## 6-Pyruvoyltetrahydropterin

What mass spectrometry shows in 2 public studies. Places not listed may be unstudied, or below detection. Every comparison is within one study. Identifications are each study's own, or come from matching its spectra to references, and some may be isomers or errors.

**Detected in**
* cerebrospinal fluid (Homo sapiens)	1 study
* peritoneal macrophages (Mus musculus)	1 study
* peritoneal macrophages (Mus musculus with Homo sapiens)	1 study